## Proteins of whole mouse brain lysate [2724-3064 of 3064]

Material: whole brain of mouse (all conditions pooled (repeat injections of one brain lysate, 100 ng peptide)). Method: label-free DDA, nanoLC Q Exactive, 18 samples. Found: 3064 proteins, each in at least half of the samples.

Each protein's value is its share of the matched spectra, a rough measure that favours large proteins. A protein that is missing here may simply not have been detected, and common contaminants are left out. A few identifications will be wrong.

Opa3 (Optic atrophy 3 protein homolog)	38 ppm, seen in 13 of 18
Nudcd2 (NudC domain-containing protein 2)	38 ppm, seen in 10 of 18
Pcdh10 (MKIAA1400 protein)	38 ppm, seen in 13 of 18
Smarce1 (SWI/SNF-related matrix-associated actin-dependent regulator of chromatin subfamily E member 1)	38 ppm, seen in 12 of 18
Pigs (GPI-anchor transamidase component PIGS)	38 ppm, seen in 11 of 18
Tmsb15b1 (Thymosin beta)	38 ppm, seen in 12 of 18
Smap (Small acidic protein)	37 ppm, seen in 13 of 18
Pacsin3 (Protein kinase C and casein kinase II substrate protein 3)	37 ppm, seen in 11 of 18
Prdx4 (Peroxiredoxin-4)	37 ppm, seen in 12 of 18
Fto (Alpha-ketoglutarate-dependent dioxygenase FTO)	37 ppm, seen in 10 of 18
Rmdn1 (Regulator of microtubule dynamics protein 1)	37 ppm, seen in 13 of 18
Srsf11 (Serine and arginine-rich splicing factor 11)	37 ppm, seen in 13 of 18
Tmem109 (Voltage-gated monoatomic cation channel TMEM109)	37 ppm, seen in 13 of 18
Dnah11 (Dynein axonemal heavy chain 11)	37 ppm, seen in 13 of 18
Apeh (Acylamino-acid-releasing enzyme)	37 ppm, seen in 12 of 18
Celf1 (CUGBP Elav-like family member 1)	37 ppm, seen in 13 of 18
Mboat7 (Membrane-bound acylglycerophosphatidylinositol O-acyltransferase MBOAT7)	37 ppm, seen in 11 of 18
Prkab2 (5'-AMP-activated protein kinase subunit beta-2)	37 ppm, seen in 13 of 18
Fdx1 (Adrenodoxin, mitochondrial)	37 ppm, seen in 13 of 18
Chmp7 (Charged multivesicular body protein 7)	37 ppm, seen in 11 of 18
Fhl2 (Four and a half LIM domains protein 2)	37 ppm, seen in 10 of 18
Slc39a12 (Zinc transporter ZIP12)	36 ppm, seen in 12 of 18
Scrg1 (Scrapie-responsive protein 1)	36 ppm, seen in 12 of 18
Sdc4 (Syndecan-4)	36 ppm, seen in 12 of 18
Mtmr9 (Myotubularin-related protein 9)	36 ppm, seen in 12 of 18
Scn4b (Sodium channel regulatory subunit beta-4)	36 ppm, seen in 12 of 18
Ahnak2 (AHNAK nucleoprotein 2)	36 ppm, seen in 10 of 18
Nsg1 (Neuronal vesicle trafficking-associated protein 1)	35 ppm, seen in 12 of 18
Fbxo41 (F-box only protein 41)	35 ppm, seen in 10 of 18
Slc7a14 (Solute carrier family 7 member 14)	35 ppm, seen in 11 of 18
Stt3b (Dolichyl-diphosphooligosaccharide--protein glycosyltransferase subunit STT3B)	35 ppm, seen in 12 of 18
Sdhaf4 (Succinate dehydrogenase assembly factor 4, mitochondrial)	35 ppm, seen in 12 of 18
Txn2 (Thioredoxin, mitochondrial)	35 ppm, seen in 11 of 18
Neo1 (Neogenin)	35 ppm, seen in 10 of 18
Uap1l1 (UDP-N-acetylhexosamine pyrophosphorylase-like protein 1)	35 ppm, seen in 12 of 18
Slc25a31 (ADP/ATP translocase 4)	35 ppm, seen in 12 of 18
Wipi2 (WD repeat domain phosphoinositide-interacting protein 2)	35 ppm, seen in 12 of 18
Tmco1 (Calcium load-activated calcium channel)	35 ppm, seen in 12 of 18
Rbm25 (RNA-binding protein 25)	35 ppm, seen in 10 of 18
Mprip (Myosin phosphatase Rho-interacting protein)	35 ppm, seen in 12 of 18
Cox7a2l (Cytochrome c oxidase subunit 7A2-like, mitochondrial)	35 ppm, seen in 12 of 18
Gria4 (Glutamate receptor 4)	35 ppm, seen in 12 of 18
Begain (Brain-enriched guanylate kinase-associated protein)	35 ppm, seen in 11 of 18
Cryl1 (Lambda-crystallin homolog)	35 ppm, seen in 12 of 18
Col4a2 (Collagen alpha-2(IV) chain)	35 ppm, seen in 12 of 18
Rae1 (mRNA export factor)	35 ppm, seen in 12 of 18
Iscu (Iron-sulfur cluster assembly enzyme ISCU)	35 ppm, seen in 12 of 18
Tpd52l1 (Tumor protein D53)	35 ppm, seen in 10 of 18
Polr2h (DNA-directed RNA polymerases I, II, and III subunit RPABC3)	34 ppm, seen in 12 of 18
Isca2 (Iron-sulfur cluster assembly 2 homolog, mitochondrial)	34 ppm, seen in 11 of 18
Fam171a2 (Protein FAM171A2)	34 ppm, seen in 12 of 18
Gmppa (Mannose-1-phosphate guanylyltransferase regulatory subunit alpha)	34 ppm, seen in 12 of 18
Hecw2 (E3 ubiquitin-protein ligase HECW2)	34 ppm, seen in 12 of 18
Ccar1 (Cell division cycle and apoptosis regulator protein 1)	34 ppm, seen in 12 of 18
Vcam1 (Vascular cell adhesion protein 1)	34 ppm, seen in 12 of 18
Znrd2 (Protein ZNRD2)	34 ppm, seen in 12 of 18
Adar (Double-stranded RNA-specific adenosine deaminase)	34 ppm, seen in 11 of 18
Gfra2 (GDNF family receptor alpha-2)	34 ppm, seen in 10 of 18
Akap10 (A-kinase anchor protein 10, mitochondrial)	34 ppm, seen in 10 of 18
Atp13a1 (Endoplasmic reticulum transmembrane helix translocase)	34 ppm, seen in 11 of 18
Aprt (Adenine phosphoribosyltransferase)	34 ppm, seen in 12 of 18
Rras (Ras-related protein R-Ras)	34 ppm, seen in 12 of 18
Grin2a (Glutamate receptor ionotropic, NMDA 2A)	34 ppm, seen in 12 of 18
Pik3r4 (Phosphoinositide 3-kinase regulatory subunit 4)	34 ppm, seen in 10 of 18
Bcl2l1 (Bcl-2-like protein 1)	34 ppm, seen in 12 of 18
Luzp1 (Leucine zipper protein 1)	34 ppm, seen in 12 of 18
Tpm2 (Tropomyosin beta chain)	34 ppm, seen in 12 of 18
Lyrm4 (LYR motif-containing protein 4)	34 ppm, seen in 12 of 18
Dhdh (Trans-1,2-dihydrobenzene-1,2-diol dehydrogenase)	34 ppm, seen in 12 of 18
Ogfr (Opioid growth factor receptor)	34 ppm, seen in 10 of 18
Uros (Uroporphyrinogen-III synthase)	34 ppm, seen in 12 of 18
Dnah6 (Dynein, axonemal, heavy chain 6)	34 ppm, seen in 12 of 18
Trappc10 (Trafficking protein particle complex subunit 10)	34 ppm, seen in 12 of 18
Gnpda2 (Glucosamine-6-phosphate deaminase 2)	34 ppm, seen in 12 of 18
Tmub1 (Transmembrane and ubiquitin-like domain-containing protein 1)	34 ppm, seen in 12 of 18
Pcyox1l (Prenylcysteine oxidase 1-like)	34 ppm, seen in 12 of 18
Aifm3 (Apoptosis-inducing factor 3)	34 ppm, seen in 12 of 18
Hectd4 (HECT domain E3 ubiquitin protein ligase 4)	33 ppm, seen in 10 of 18
Ddhd2 (Triacylglycerol hydrolase DDHD2)	33 ppm, seen in 9 of 18
Acot2 (Acyl-coenzyme A thioesterase 2, mitochondrial)	33 ppm, seen in 9 of 18
Copg2 (Coatomer subunit gamma-2)	33 ppm, seen in 9 of 18
Kif3a (Kinesin-like protein KIF3A)	32 ppm, seen in 10 of 18
Folh1 (Glutamate carboxypeptidase 2)	32 ppm, seen in 11 of 18
Msi2 (RNA-binding protein Musashi homolog 2)	32 ppm, seen in 11 of 18
Prex1 (Phosphatidylinositol 3,4,5-trisphosphate-dependent Rac exchanger 1 protein)	32 ppm, seen in 11 of 18
Trpv2 (Transient receptor potential cation channel subfamily V member 2)	32 ppm, seen in 11 of 18
Ttc1 (Tetratricopeptide repeat protein 1)	32 ppm, seen in 11 of 18
Washc5 (WASH complex subunit 5)	31 ppm, seen in 11 of 18
Bag4 (BAG family molecular chaperone regulator 4)	31 ppm, seen in 11 of 18
Tp53bp1 (TP53-binding protein 1)	31 ppm, seen in 10 of 18
Rac3 (Ras-related C3 botulinum toxin substrate 3)	31 ppm, seen in 11 of 18
Abcf2 (ATP-binding cassette sub-family F member 2)	31 ppm, seen in 10 of 18
Prps2 (Ribose-phosphate pyrophosphokinase 2)	31 ppm, seen in 10 of 18
Pgs1 (CDP-diacylglycerol--glycerol-3-phosphate 3-phosphatidyltransferase, mitochondrial)	31 ppm, seen in 11 of 18
Bcr (Breakpoint cluster region protein)	31 ppm, seen in 9 of 18
Calcoco1 (Calcium-binding and coiled-coil domain-containing protein 1)	31 ppm, seen in 10 of 18
Psmf1 (Proteasome inhibitor PI31 subunit)	31 ppm, seen in 11 of 18
Slc2a13 (Proton myo-inositol cotransporter)	31 ppm, seen in 11 of 18
Crbn (Protein cereblon)	31 ppm, seen in 11 of 18
Rab11fip2 (Rab11 family-interacting protein 2)	31 ppm, seen in 11 of 18
Rbm8a2 (RNA-binding protein 8A)	31 ppm, seen in 11 of 18
Lysmd2 (LysM and putative peptidoglycan-binding domain-containing protein 2)	31 ppm, seen in 9 of 18
Raly (RNA-binding protein Raly)	31 ppm, seen in 11 of 18
Wdr54 (WD repeat-containing protein 54)	31 ppm, seen in 11 of 18
Camk2n1 (Calcium/calmodulin-dependent protein kinase II inhibitor 1)	31 ppm, seen in 11 of 18
Cbarp (Voltage-dependent calcium channel beta subunit-associated regulatory protein)	31 ppm, seen in 11 of 18
Cdip1 (Cell death-inducing p53-target protein 1)	31 ppm, seen in 10 of 18
Gabra3 (Gamma-aminobutyric acid receptor subunit alpha-3)	31 ppm, seen in 11 of 18
Rras2 (Ras-related protein R-Ras2)	31 ppm, seen in 11 of 18
Pam (Peptidyl-glycine alpha-amidating monooxygenase)	31 ppm, seen in 11 of 18
Bpgm (Bisphosphoglycerate mutase)	31 ppm, seen in 11 of 18
Acbd3 (Golgi resident protein GCP60)	31 ppm, seen in 11 of 18
Lamtor1 (Ragulator complex protein LAMTOR1)	31 ppm, seen in 11 of 18
Pcbd2 (Pterin-4-alpha-carbinolamine dehydratase 2)	31 ppm, seen in 11 of 18
Dock4 (Dedicator of cytokinesis protein 4)	31 ppm, seen in 11 of 18
Scg5 (Neuroendocrine protein 7B2)	31 ppm, seen in 11 of 18
Vma21 (Vacuolar ATPase assembly integral membrane protein Vma21)	31 ppm, seen in 11 of 18
mt-Nd2 (NADH-ubiquinone oxidoreductase chain 2)	31 ppm, seen in 11 of 18
Stim2 (Stromal interaction molecule 2)	31 ppm, seen in 11 of 18
Naa30 (N-alpha-acetyltransferase 30)	31 ppm, seen in 11 of 18
Cnnm1 (Metal transporter CNNM1)	31 ppm, seen in 11 of 18
Usp39 (Ubiquitin carboxyl-terminal hydrolase 39)	31 ppm, seen in 11 of 18
Grm7 (Metabotropic glutamate receptor 7)	31 ppm, seen in 11 of 18
Cpt2 (Carnitine O-palmitoyltransferase 2, mitochondrial)	31 ppm, seen in 11 of 18
Mybbp1a (Myb-binding protein 1A)	31 ppm, seen in 11 of 18
Rdh11 (Retinol dehydrogenase 11)	31 ppm, seen in 11 of 18
Cacnb3 (Voltage-dependent L-type calcium channel subunit beta-3)	31 ppm, seen in 11 of 18
Ptp4a1 (Protein tyrosine phosphatase type IVA 1)	31 ppm, seen in 11 of 18
Sar1a (Small COPII coat GTPase SAR1A)	31 ppm, seen in 10 of 18
Ap3s1 (AP-3 complex subunit sigma-1)	30 ppm, seen in 10 of 18
Atp2c1 (Calcium-transporting ATPase type 2C member 1)	30 ppm, seen in 10 of 18
Ttc9b (Tetratricopeptide repeat protein 9B)	30 ppm, seen in 11 of 18
Scarb2 (Lysosome membrane protein 2)	30 ppm, seen in 11 of 18
Cpt1a (Carnitine O-palmitoyltransferase 1, liver isoform)	30 ppm, seen in 10 of 18
Rnf7 (RING-box protein 2)	30 ppm, seen in 11 of 18
Gatad2b (Transcriptional repressor p66-beta)	30 ppm, seen in 11 of 18
Atg9a (Autophagy-related protein 9A)	30 ppm, seen in 9 of 18
Ptrh2 (Peptidyl-tRNA hydrolase 2, mitochondrial)	30 ppm, seen in 11 of 18
Tmem201 (Transmembrane protein 201)	30 ppm, seen in 11 of 18
Fkbp5 (Peptidyl-prolyl cis-trans isomerase FKBP5)	30 ppm, seen in 11 of 18
Esyt2 (Extended synaptotagmin-2)	30 ppm, seen in 10 of 18
Atg5 (Autophagy protein 5)	30 ppm, seen in 11 of 18
Npc2 (NPC intracellular cholesterol transporter 2)	30 ppm, seen in 9 of 18
Retreg2 (Reticulophagy regulator 2)	30 ppm, seen in 11 of 18
Dcaf7 (DDB1- and CUL4-associated factor 7)	30 ppm, seen in 11 of 18
Nup98 (Nuclear pore complex protein Nup98-Nup96)	30 ppm, seen in 11 of 18
Ncln (BOS complex subunit NCLN)	30 ppm, seen in 11 of 18
Chid1 (Chitinase domain-containing protein 1)	30 ppm, seen in 10 of 18
Smc1a (Structural maintenance of chromosomes protein 1A)	30 ppm, seen in 11 of 18
Pdk1 ([Pyruvate dehydrogenase (acetyl-transferring)] kinase isozyme 1, mitochondrial)	30 ppm, seen in 11 of 18
Fnta (Protein farnesyltransferase/geranylgeranyltransferase type-1 subunit alpha)	30 ppm, seen in 9 of 18
Rims3 (Regulating synaptic membrane exocytosis protein 3)	30 ppm, seen in 11 of 18
Tacc1 (Transforming acidic coiled-coil-containing protein 1)	30 ppm, seen in 11 of 18
Ddx19a (ATP-dependent RNA helicase DDX19A)	30 ppm, seen in 11 of 18
Cbr4 (3-oxoacyl-[acyl-carrier-protein] reductase)	30 ppm, seen in 11 of 18
Apbb1 (Amyloid beta precursor protein binding family B member 1)	30 ppm, seen in 11 of 18
Cpsf7 (Cleavage and polyadenylation specificity factor subunit 7)	30 ppm, seen in 11 of 18
Fam241b (Protein FAM241B)	30 ppm, seen in 11 of 18
Hsd17b11 (Estradiol 17-beta-dehydrogenase 11)	30 ppm, seen in 9 of 18
Serinc1 (Serine incorporator 1)	30 ppm, seen in 11 of 18
Slit3 (Slit homolog 3 protein)	30 ppm, seen in 11 of 18
Vps33b (Vacuolar protein sorting-associated protein 33B)	30 ppm, seen in 11 of 18
Sparc (SPARC)	30 ppm, seen in 10 of 18
Rgs17 (Regulator of G-protein signaling 17)	30 ppm, seen in 11 of 18
Hexa (Beta-hexosaminidase subunit alpha)	30 ppm, seen in 11 of 18
Akt3 (RAC-gamma serine/threonine-protein kinase)	30 ppm, seen in 11 of 18
Pnma8b (PNMA family member 8B)	30 ppm, seen in 10 of 18
Ppp1r12c (Protein phosphatase 1 regulatory subunit 12C)	29 ppm, seen in 11 of 18
Pds5b (Sister chromatid cohesion protein PDS5 homolog B)	29 ppm, seen in 10 of 18
Heatr5b (HEAT repeat-containing protein 5B)	29 ppm, seen in 10 of 18
C2cd4c (C2 calcium-dependent domain-containing protein 4C)	28 ppm, seen in 10 of 18
Spart (Spartin)	28 ppm, seen in 10 of 18
Armc1 (Armadillo repeat-containing protein 1)	28 ppm, seen in 10 of 18
Hopx (Homeodomain-only protein)	28 ppm, seen in 10 of 18
Them6 (Protein THEM6)	28 ppm, seen in 10 of 18
Washc2 (WASH complex subunit 2)	28 ppm, seen in 9 of 18
Nudt9 (ADP-ribose pyrophosphatase, mitochondrial)	28 ppm, seen in 10 of 18
Ankdd1b (Ankyrin repeat and death domain-containing protein 1B)	27 ppm, seen in 10 of 18
Acp6 (Lysophosphatidic acid phosphatase type 6)	27 ppm, seen in 10 of 18
Arhgap39 (Rho GTPase-activating protein 39)	27 ppm, seen in 10 of 18
Cald1 (Caldesmon 1)	27 ppm, seen in 10 of 18
Abcb9 (ABC-type oligopeptide transporter ABCB9)	27 ppm, seen in 10 of 18
Sirt5 (NAD-dependent protein deacylase sirtuin-5, mitochondrial)	27 ppm, seen in 10 of 18
Cisd3 (CDGSH iron-sulfur domain-containing protein 3, mitochondrial)	27 ppm, seen in 10 of 18
Nedd4l (E3 ubiquitin-protein ligase NEDD4-like)	27 ppm, seen in 10 of 18
Cnpy3 (Protein canopy homolog 3)	27 ppm, seen in 10 of 18
Cpm (Carboxypeptidase M)	27 ppm, seen in 10 of 18
Abcb1a (ATP-dependent translocase ABCB1)	27 ppm, seen in 10 of 18
Sntb1 (Beta-1-syntrophin)	27 ppm, seen in 10 of 18
Pik3c3 (Phosphatidylinositol 3-kinase catalytic subunit type 3)	27 ppm, seen in 10 of 18
Impdh2 (Inosine-5'-monophosphate dehydrogenase 2)	27 ppm, seen in 9 of 18
Ptp4a2 (Protein tyrosine phosphatase type IVA 2)	27 ppm, seen in 10 of 18
Zfand2b (AN1-type zinc finger protein 2B)	27 ppm, seen in 10 of 18
Gyg1 (Glycogenin-1)	27 ppm, seen in 10 of 18
Parp9 (Protein mono-ADP-ribosyltransferase PARP9)	27 ppm, seen in 10 of 18
Rabggtb (Geranylgeranyl transferase type-2 subunit beta)	27 ppm, seen in 10 of 18
Spcs2 (Signal peptidase complex subunit 2)	27 ppm, seen in 10 of 18
Ppp1r17 (Protein phosphatase 1 regulatory subunit 17)	27 ppm, seen in 10 of 18
Iah1 (Isoamyl acetate-hydrolyzing esterase 1 homolog)	27 ppm, seen in 9 of 18
Metap1 (Methionine aminopeptidase 1)	27 ppm, seen in 9 of 18
Cav1 (Caveolin-1)	27 ppm, seen in 10 of 18
Ssr3 (Translocon-associated protein subunit gamma)	27 ppm, seen in 9 of 18
Synpr (Synaptoporin)	27 ppm, seen in 10 of 18
Ehd4 (EH domain-containing protein 4)	27 ppm, seen in 10 of 18
Sqor (Sulfide:quinone oxidoreductase, mitochondrial)	27 ppm, seen in 9 of 18
Chrm1 (Muscarinic acetylcholine receptor M1)	27 ppm, seen in 10 of 18
Ralgapb (Ral GTPase-activating protein subunit beta)	27 ppm, seen in 10 of 18
Gga1 (ADP-ribosylation factor-binding protein GGA1)	27 ppm, seen in 10 of 18
Gm5124 (EG331392 protein)	27 ppm, seen in 10 of 18
Gm61593 (Laidx)	27 ppm, seen in 10 of 18
Mix23 (Protein MIX23)	27 ppm, seen in 10 of 18
Dmwd (Dystrophia myotonica WD repeat-containing protein)	27 ppm, seen in 10 of 18
Tsc22d2 (TSC22 domain family protein 2)	27 ppm, seen in 9 of 18
Kif27 (Kinesin-like protein KIF27)	27 ppm, seen in 10 of 18
Gtpbp1 (GTP-binding protein 1)	27 ppm, seen in 10 of 18
Pdpr (Pyruvate dehydrogenase phosphatase regulatory subunit, mitochondrial)	26 ppm, seen in 10 of 18
Sdr39u1 (Epimerase family protein SDR39U1)	26 ppm, seen in 10 of 18
Plpp6 (Polyisoprenoid diphosphate/phosphate phosphohydrolase PLPP6)	26 ppm, seen in 10 of 18
Ica1 (Islet cell autoantigen 1)	26 ppm, seen in 10 of 18
Elavl4 (ELAV-like protein 4)	26 ppm, seen in 10 of 18
Ranbp9 (Ran-binding protein 9)	26 ppm, seen in 10 of 18
Cetn2 (Centrin-2)	26 ppm, seen in 10 of 18
Mrpl23 (Large ribosomal subunit protein uL23m)	26 ppm, seen in 10 of 18
Sbds (Ribosome maturation protein SBDS)	26 ppm, seen in 10 of 18
Mphosph9 (M-phase phosphoprotein 9)	26 ppm, seen in 10 of 18
Tdrkh (Tudor and KH domain-containing protein)	26 ppm, seen in 10 of 18
Q8C3W1 (Uncharacterized protein C1orf198 homolog)	26 ppm, seen in 10 of 18
Adcyap1r1 (Pituitary adenylate cyclase-activating polypeptide type I receptor)	26 ppm, seen in 10 of 18
Zyg11b (Protein zyg-11 homolog B)	26 ppm, seen in 10 of 18
Csdc2 (Cold shock domain-containing protein C2)	26 ppm, seen in 10 of 18
Pin4 (Peptidyl-prolyl cis-trans isomerase NIMA-interacting 4)	26 ppm, seen in 10 of 18
Psmd14 (26S proteasome non-ATPase regulatory subunit 14)	26 ppm, seen in 10 of 18
Ctnnbl1 (Beta-catenin-like protein 1)	26 ppm, seen in 10 of 18
Gnal (Guanine nucleotide-binding protein G(olf) subunit alpha)	26 ppm, seen in 10 of 18
Pick1 (PRKCA-binding protein)	26 ppm, seen in 10 of 18
Ncbp1 (Nuclear cap-binding protein subunit 1)	26 ppm, seen in 10 of 18
Csnk1a1 (Casein kinase I isoform alpha)	26 ppm, seen in 10 of 18
Gcat (2-amino-3-ketobutyrate coenzyme A ligase, mitochondrial)	26 ppm, seen in 10 of 18
Ptbp1 (Polypyrimidine tract-binding protein 1)	26 ppm, seen in 10 of 18
Grm4 (Metabotropic glutamate receptor 4)	26 ppm, seen in 10 of 18
Vps35l (VPS35 endosomal protein-sorting factor-like)	26 ppm, seen in 10 of 18
Rasa1 (Ras GTPase-activating protein 1)	26 ppm, seen in 10 of 18
Pgap1 (GPI inositol-deacylase)	26 ppm, seen in 10 of 18
Emb (Embigin)	26 ppm, seen in 10 of 18
Daam1 (Disheveled-associated activator of morphogenesis 1)	26 ppm, seen in 10 of 18
Raph1 (Ras association (RalGDS/AF-6) and pleckstrin homology domains 1)	26 ppm, seen in 9 of 18
Gcdh (Glutaryl-CoA dehydrogenase, mitochondrial)	26 ppm, seen in 10 of 18
Mlycd (Malonyl-CoA decarboxylase, mitochondrial)	26 ppm, seen in 10 of 18
Selenof (Selenoprotein F)	26 ppm, seen in 10 of 18
Vps18 (Vacuolar protein sorting-associated protein 18 homolog)	26 ppm, seen in 10 of 18
Col1a1 (Collagen alpha-1(I) chain)	26 ppm, seen in 10 of 18
Tprkb (EKC/KEOPS complex subunit Tprkb)	26 ppm, seen in 10 of 18
Ccz1 (Vacuolar fusion protein CCZ1 homolog)	26 ppm, seen in 10 of 18
Arfgef1 (Brefeldin A-inhibited guanine nucleotide-exchange protein 1)	24 ppm, seen in 9 of 18
Arsa (Arylsulfatase A)	24 ppm, seen in 9 of 18
Mmab (Corrinoid adenosyltransferase MMAB)	24 ppm, seen in 9 of 18
Rragc (Ras-related GTP-binding protein C)	24 ppm, seen in 9 of 18
Atpaf1 (ATP synthase mitochondrial F1 complex assembly factor 1)	24 ppm, seen in 9 of 18
Bcap29 (B-cell receptor-associated protein 29)	24 ppm, seen in 9 of 18
Lrrc8a (Volume-regulated anion channel subunit LRRC8A)	24 ppm, seen in 9 of 18
Nudt4 (Diphosphoinositol polyphosphate phosphohydrolase 2)	24 ppm, seen in 9 of 18
Rcc2 (Protein RCC2)	24 ppm, seen in 9 of 18
Bag3 (BAG family molecular chaperone regulator 3)	24 ppm, seen in 9 of 18
Isoc1 (Isochorismatase domain-containing protein 1)	24 ppm, seen in 9 of 18
Bltp3b (Bridge-like lipid transfer protein family member 3B)	23 ppm, seen in 9 of 18
Rptor (Regulatory-associated protein of mTOR)	23 ppm, seen in 9 of 18
Trappc1 (Trafficking protein particle complex subunit 1)	23 ppm, seen in 9 of 18
Srpk1 (SRSF protein kinase 1)	23 ppm, seen in 9 of 18
Psmd8 (26S proteasome non-ATPase regulatory subunit 8)	23 ppm, seen in 9 of 18
Bclaf1 (Bcl-2-associated transcription factor 1)	23 ppm, seen in 9 of 18
Ap3s2 (AP-3 complex subunit sigma-2)	23 ppm, seen in 9 of 18
Carm1 (Histone-arginine methyltransferase CARM1)	23 ppm, seen in 9 of 18
Clcn3 (H(+)/Cl(-) exchange transporter 3)	23 ppm, seen in 9 of 18
Ppil1 (Peptidyl-prolyl cis-trans isomerase-like 1)	23 ppm, seen in 9 of 18
Uprt (Uracil phosphoribosyltransferase homolog)	23 ppm, seen in 9 of 18
Trim46 (Tripartite motif-containing protein 46)	23 ppm, seen in 9 of 18
Ankfy1 (Rabankyrin-5)	23 ppm, seen in 9 of 18
Mtss1 (Protein MTSS 1)	23 ppm, seen in 9 of 18
Fam234b (Protein FAM234B)	23 ppm, seen in 9 of 18
Ctbp2 (C-terminal-binding protein 2)	23 ppm, seen in 9 of 18
Pabpc4 (Polyadenylate-binding protein)	23 ppm, seen in 9 of 18
Tsc2 (Tuberin)	23 ppm, seen in 9 of 18
Ddx46 (Probable ATP-dependent RNA helicase DDX46)	23 ppm, seen in 9 of 18
Phaf1 (Phagosome assembly factor 1)	23 ppm, seen in 9 of 18
Snapin (SNARE-associated protein Snapin)	23 ppm, seen in 9 of 18
Slirp (SRA stem-loop-interacting RNA-binding protein, mitochondrial)	23 ppm, seen in 9 of 18
Tkfc (Triokinase/FMN cyclase)	23 ppm, seen in 9 of 18
Oxsm (3-oxoacyl-[acyl-carrier-protein] synthase, mitochondrial)	23 ppm, seen in 9 of 18
Slc4a8 (Electroneutral sodium bicarbonate exchanger 1)	23 ppm, seen in 9 of 18
Zdhhc5 (Palmitoyltransferase ZDHHC5)	23 ppm, seen in 9 of 18
Ilvbl (2-hydroxyacyl-CoA lyase 2)	23 ppm, seen in 9 of 18
Tmem256 (Transmembrane protein 256)	23 ppm, seen in 9 of 18
Rgs10 (Regulator of G-protein signaling 10)	23 ppm, seen in 9 of 18
Als2 (Alsin)	22 ppm, seen in 9 of 18
Eif5b (Eukaryotic translation initiation factor 5B)	22 ppm, seen in 9 of 18
Cspp1 (Centrosome and spindle pole associated protein 1)	22 ppm, seen in 9 of 18
Ube2h (Ubiquitin-conjugating enzyme E2 H)	22 ppm, seen in 9 of 18
Rcn1 (Reticulocalbin-1)	22 ppm, seen in 9 of 18
Armc8 (Armadillo repeat-containing protein 8)	22 ppm, seen in 9 of 18
Eny2 (Transcription and mRNA export factor ENY2)	22 ppm, seen in 9 of 18
Nagk (N-acetyl-D-glucosamine kinase)	22 ppm, seen in 9 of 18
Cntn4 (Contactin-4)	22 ppm, seen in 9 of 18
S100a16 (Protein S100-A16)	22 ppm, seen in 9 of 18
Sart1 (U4/U6.U5 tri-snRNP-associated protein 1)	22 ppm, seen in 9 of 18
Acads (Short-chain specific acyl-CoA dehydrogenase, mitochondrial)	22 ppm, seen in 9 of 18
Itgb8 (Integrin beta-8)	22 ppm, seen in 9 of 18
Syt3 (Synaptotagmin-3)	22 ppm, seen in 9 of 18
Suox (Sulfite oxidase, mitochondrial)	22 ppm, seen in 9 of 18
Cavin2 (Caveolae-associated protein 2)	22 ppm, seen in 9 of 18
Ppp1r11 (E3 ubiquitin-protein ligase PPP1R11)	22 ppm, seen in 9 of 18
Abcd3 (ATP-binding cassette sub-family D member 3)	22 ppm, seen in 9 of 18
Tbl1xr1 (F-box-like/WD repeat-containing protein TBL1XR1)	22 ppm, seen in 9 of 18
Rnf11 (RING finger protein 11)	22 ppm, seen in 9 of 18
Pomgnt2 (Protein O-linked-mannose beta-1,4-N-acetylglucosaminyltransferase 2)	22 ppm, seen in 9 of 18
Mrps6 (Small ribosomal subunit protein bS6m)	22 ppm, seen in 9 of 18
Srp72 (Signal recognition particle subunit SRP72)	22 ppm, seen in 9 of 18
Ap1s2 (AP-1 complex subunit sigma-2)	22 ppm, seen in 9 of 18
Hikeshi (Protein Hikeshi)	22 ppm, seen in 9 of 18
Nrbp2 (Nuclear receptor-binding protein 2)	22 ppm, seen in 9 of 18
Amdhd2 (N-acetylglucosamine-6-phosphate deacetylase)	22 ppm, seen in 9 of 18
Ctsz (Cathepsin Z)	22 ppm, seen in 9 of 18
Adcy2 (Adenylate cyclase type 2)	22 ppm, seen in 9 of 18
Mbnl1 (Muscleblind-like protein 1)	22 ppm, seen in 9 of 18
Vps37b (Vacuolar protein sorting-associated protein 37B)	22 ppm, seen in 9 of 18
Mycbp (c-Myc-binding protein)	22 ppm, seen in 9 of 18
Gigyf2 (GRB10-interacting GYF protein 2)	22 ppm, seen in 9 of 18
Vti1a (Vesicle transport through interaction with t-SNAREs homolog 1A)	22 ppm, seen in 9 of 18
Mocs3 (Adenylyltransferase and sulfurtransferase MOCS3)	22 ppm, seen in 9 of 18
Hip1 (Huntingtin-interacting protein 1)	22 ppm, seen in 9 of 18
Fxn (Frataxin, mitochondrial)	22 ppm, seen in 9 of 18
Camsap1 (Calmodulin-regulated spectrin-associated protein 1)	22 ppm, seen in 9 of 18
Rmc1 (Regulator of MON1-CCZ1 complex)	22 ppm, seen in 9 of 18
Dynlt3 (Dynein light chain Tctex-type 3)	22 ppm, seen in 9 of 18
Pabpn1 (Polyadenylate-binding protein 2)	22 ppm, seen in 9 of 18
Xpo5 (Exportin-5)	22 ppm, seen in 9 of 18
Tnpo1 (Transportin-1)	22 ppm, seen in 9 of 18
Tmem9b (Transmembrane protein 9B)	22 ppm, seen in 9 of 18
Cr1l (Complement component receptor 1-like protein)	22 ppm, seen in 9 of 18
Q8BKH0 (Rap1 GTPase-GDP dissociation stimulator 1)	22 ppm, seen in 9 of 18
Tsc1 (Hamartin)	22 ppm, seen in 9 of 18
Mcee (Methylmalonyl-CoA epimerase, mitochondrial)	22 ppm, seen in 9 of 18